== Haloferax volcanii queC, 7-cyano-7-deazaguanine synthase ==

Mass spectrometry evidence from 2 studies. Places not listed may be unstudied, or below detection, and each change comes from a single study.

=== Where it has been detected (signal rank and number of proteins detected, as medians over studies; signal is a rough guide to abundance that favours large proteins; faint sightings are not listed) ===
* cultured cells	#720 of 2200 (1 study)

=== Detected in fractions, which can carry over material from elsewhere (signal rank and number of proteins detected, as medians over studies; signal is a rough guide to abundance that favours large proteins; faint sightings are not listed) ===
* cultured cells, soluble fraction	#370 of 2200 (1 study)
* cultured cells, membranes	#560 of 2200 (1 study)